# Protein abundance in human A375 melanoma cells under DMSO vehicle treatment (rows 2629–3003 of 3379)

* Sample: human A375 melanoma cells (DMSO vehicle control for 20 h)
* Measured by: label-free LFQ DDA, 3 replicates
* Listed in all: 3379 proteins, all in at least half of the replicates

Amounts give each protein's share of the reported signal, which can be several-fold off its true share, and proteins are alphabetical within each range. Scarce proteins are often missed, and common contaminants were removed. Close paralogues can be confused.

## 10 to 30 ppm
gene_name	protein_id
ABCF3	Q9NUQ8
ACOT8	O14734
AFG2B	Q9BVQ7
AKAP8L	Q9ULX6
ANKRD28	O15084
AP1S1	P61966
ARFIP2	P53365
ATP6AP1	Q15904
ATP6V1H	Q9UI12
AXL	P30530
BID	P55957
BRI3BP	Q8WY22
BUD23	O43709
CCNK	O75909
CD58	P19256
CDS2	O95674
CEMIP2	Q9UHN6
CHMP2A	O43633
CIP2A	Q8TCG1
CNTNAP1	P78357
CTAG1A	P78358
DBT	P11182
DCTD	P32321
DDI2	Q5TDH0
DMTF1	Q9Y222
DNAJB6	O75190
DNAJC17	Q9NVM6
DOLPP1	Q86YN1
DTD1	Q8TEA8
EIF2D	P41214
EIF4A2	Q14240
EIF4G3	O43432
EMC8	O43402
ENOPH1	Q9UHY7
ENSA	O43768
EPN1	Q9Y6I3
ERAL1	O75616
ERGIC2	Q96RQ1
EXOC1	Q9NV70
FADD	Q13158
FAH	P16930
FKBP5	Q13451
FN3KRP	Q9HA64
G6PC3	Q9BUM1
GAK	O14976
GDAP1	Q8TB36
GMPPB	Q9Y5P6
GTPBP10	A4D1E9
HERC1	Q15751
HGH1	Q9BTY7
HTATSF1	O43719
HYPK	Q9NX55
IFIT5	Q13325
INTS7	Q9NVH2
IPO8	O15397
IRF2BP2	Q7Z5L9
KANK2	Q63ZY3
KCMF1	Q9P0J7
KGD4	P82909
KNOP1	Q1ED39
KNTC1	P50748
LIN7C	Q9NUP9
LLGL1	Q15334
LPCAT3	Q6P1A2
LSM5	Q9Y4Y9
LUC7L	Q9NQ29
MALSU1	Q96EH3
MALT1	Q9UDY8
MDC1	Q14676
MECP2	P51608
MED23	Q9ULK4
MRPL49	Q13405
MRPL51	Q4U2R6
MTOR	P42345
MYCBP	Q99417
MYLK	Q15746
NAPG	Q99747
NDUFAF7	Q7L592
NEDD4L	Q96PU5
NEK7	Q8TDX7
NRM	Q8IXM6
NTMT1	Q9BV86
NUDCD3	Q8IVD9
NVL	O15381
OFD1	O75665
OSBPL9	Q96SU4
OVCA2	Q8WZ82
PDHX	O00330
PFDN6	O15212
PGP	A6NDG6
PHF3	Q92576
PLS1	Q14651
PMVK	Q15126
PNPO	Q9NVS9
POLR3A	O14802
PPFIA1	Q13136
PPP6C	O00743
PRKRA	O75569
PVR	P15151
RCOR1	Q9UKL0
REXO2	Q9Y3B8
RNF213	Q63HN8
ROMO1	P60602
RPAP1	Q9BWH6
RPGRIP1	Q96KN7
RRAS	P10301
SCAF1	Q9H7N4
SCO2	O43819
SDE2	Q6IQ49
SGPL1	O95470
SH3GLB2	Q9NR46
SLC25A12	O75746
SLC4A1AP	Q9BWU0
SMAD2	Q15796
SMARCAD1	Q9H4L7
SNRPG/SNRPGP15	P62308
SNX12	Q9UMY4
SORBS2	O94875
SPPL2A	Q8TCT8
SRGAP2	O75044
STARD9	Q9P2P6
SUPV3L1	Q8IYB8
SYNE1	Q8NF91
SYNM	O15061
TBC1D10B	Q4KMP7
TBC1D17	Q9HA65
TFB1M	Q8WVM0
THOC6	Q86W42
TMEM165	Q9HC07
TMEM230	Q96A57
TNS3	Q68CZ2
TOX4	O94842
TRNT1	Q96Q11
TUBA1A/TUBA3E	Q71U36
UBE2E3	Q969T4
UBR7	Q8N806
UBXN4	Q92575
UFL1	O94874
UFM1	P61960
UFSP2	Q9NUQ7
URB2	Q14146
UTP11	Q9Y3A2
VKORC1L1	Q8N0U8
VPS4A	Q9UN37
WBP2	Q969T9
WDR33	Q9C0J8
YAP1	P46937
YRDC	Q86U90
YY1	P25490
ZFPL1	O95159

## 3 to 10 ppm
gene_name	protein_id
AAR2	Q9Y312
AARSD1	Q9BTE6
ABCC1	P33527
ABHD12	Q8N2K0
ABI1	Q8IZP0
ACOX1	Q15067
ADAM15	Q13444
AFAP1	Q8N556
AFG2A	Q8NB90
AHNAK2	Q8IVF2
AIDA	Q96BJ3
AIFM2	Q9BRQ8
AMPD2	Q01433
ANKRD45	Q5TZF3
APOBEC3C	Q9NRW3
APPL2	Q8NEU8
ARFGEF2	Q9Y6D5
ARMC10	Q8N2F6
ARMC6	Q6NXE6
ASL	P04424
ATP2B1	P20020
ATP6AP2	O75787
BRAT1	Q6PJG6
BRD8	Q9H0E9
BTAF1	O14981
C17orf75	Q9HAS0
CADM1	Q9BY67
CAMK4	Q16566
CARS2	Q9HA77
CASC3	O15234
CASK	O14936
CCDC12	Q8WUD4
CCDC43	Q96MW1
CD70	P32970
CDIPT	O14735
CEP164	Q9UPV0
CHID1	Q9BWS9
CIAO1	O76071
CLASP1	Q7Z460
CNPY4	Q8N129
COMMD8	Q9NX08
COMMD9	Q9P000
COQ9	O75208
CORO7	P57737
COX15	Q7KZN9
CRIPT	Q9P021
CRLF3	Q8IUI8
CTH	P32929
DBI	P07108
DDX51	Q8N8A6
DEGS1	O15121
DHCR24	Q15392
DNAJC19	Q96DA6
DR1	Q01658
DUS3L	Q96G46
E9PSI1	E9PSI1
ECSIT	Q9BQ95
EFL1	Q7Z2Z2
ELOVL5	Q9NYP7
EMC3	Q9P0I2
EMC6	Q9BV81
EML4	Q9HC35
EPS15	P42566
ERC1	Q8IUD2
ERCC6L	Q2NKX8
EXOC3	O60645
FANCI	Q9NVI1
FECH	P22830
FMNL2	Q96PY5
FOXK1	P85037
FTO	Q9C0B1
GALK1	P51570
GCC1	Q96CN9
GET4	Q7L5D6
GFM2	Q969S9
GMPPA	Q96IJ6
GNAQ	P50148
GOSR1	O95249
GPAA1	O43292
GUSB	P08236
HAUS6	Q7Z4H7
HEATR6	Q6AI08
HIKESHI	Q53FT3
HMG20A	Q9NP66
HMGCS1	Q01581
HTRA2	O43464
ICAM1	P05362
ICMT	O60725
IFI35	P80217
IKBIP	Q70UQ0
IMPDH1	P20839
INTS11	Q5TA45
ISOC2	Q96AB3
IST1	P53990
ITPRID2	P28290
JMJD6	Q6NYC1
JUNB	P17275
KIF2C	Q99661
KIF4A	O95239
KLHDC4	Q8TBB5
KRAS	P01116
LARP4B	Q92615
LCMT1	Q9UIC8
LRPAP1	P30533
LRWD1	Q9UFC0
LZIC	Q8WZA0
MAP2K2	P36507
MAP7D1	Q3KQU3
MAPRE2	Q15555
MBLAC2	Q68D91
MED1	Q15648
MED20	Q9H944
METTL14	Q9HCE5
METTL3	Q86U44
MFSD10	Q14728
MIPEP	Q99797
MMAB	Q96EY8
MMTAG2	Q9BU76
MORF4L1	Q9UBU8
MRPL18	Q9H0U6
MRPL53	Q96EL3
MRPL54	Q6P161
MRPS21	P82921
MSTO1	Q9BUK6
MVB12A	Q96EY5
NDUFA11	Q86Y39
NECTIN2	Q92692
NELFE	P18615
NFIC	P08651
NFKB1	P19838
NFYC	Q13952
NOM1	Q5C9Z4
NR3C1	P04150
NSMCE4A	Q9NXX6
NSUN5	Q96P11
NT5C3A	Q9H0P0
NT5DC2	Q9H857
NUDT1	P36639
PAAF1	Q9BRP4
PAIP2	Q9BPZ3
PCF11	O94913
PFDN1	O60925
PGM3	O95394
PHF5A	Q7RTV0
PI4K2A	Q9BTU6
POGLUT3	Q7Z4H8
POLD3	Q15054
POM121C	A8CG34
PPCS	Q9HAB8
PPM1B	O75688
PPP1R9B	Q96SB3
PPP2R1B	P30154
PPP2R5C	Q13362
PRIM2	P49643
PROCR	Q9UNN8
PSME3IP1	Q9GZU8
PTBP3	O95758
PTGR3	Q8N4Q0
Q6ZSR9	Q6ZSR9
RAB11FIP5	Q9BXF6
RAB8B	Q92930
RABGGTB	P53611
RAP2B	P61225
RBM19	Q9Y4C8
RETREG3	Q86VR2
RGPD4	Q7Z3J3
RIN1	Q13671
RIOX2	Q8IUF8
RNF2	Q99496
RPP40	O75818
RSU1	Q15404
RUNX1	Q01196
SAMHD1	Q9Y3Z3
SCYL2	Q6P3W7
SDC4	P31431
SEC24B	O95487
SEPTIN10	Q9P0V9
SETDB1	Q15047
SLC20A1	Q8WUM9
SLC39A14	Q15043
SMAP	O00193
SMC5	Q8IY18
SMC6	Q96SB8
SMYD5	Q6GMV2
SNAP23	O00161
SNX8	Q9Y5X2
SPEN	Q96T58
SPIN1	Q9Y657
SRPK2	P78362
STX10	O60499
STX5	Q13190
SURF2	Q15527
SUZ12	Q15022
SYVN1	Q86TM6
TAF5L	O75529
TAMM41	Q96BW9
TCIRG1	Q13488
TIA1	P31483
TIMM21	Q9BVV7
TK1	P04183
TMED8	Q6PL24
TMEM106B	Q9NUM4
TMTC3	Q6ZXV5
TOMM6	Q96B49
TSSC4	Q9Y5U2
TUBGCP2	Q9BSJ2
UBE2C	O00762
UBE2L6	O14933
UBE2R2	Q712K3
UBE2S	Q16763
UBE3C	Q15386
UBE4A	Q14139
UCKL1	Q9NWZ5
UHRF2	Q96PU4
VAC14	Q08AM6
WAPL	Q7Z5K2
WASH6P/WASH3P/WASH2P/…	Q9NQA3
WASHC4	Q2M389
WIZ	O95785
XPC	Q01831
YIPF6	Q96EC8
ZC3H8	Q8N5P1
ZC3HC1	Q86WB0
ZFP14	Q9HCL3
ZMYM4	Q5VZL5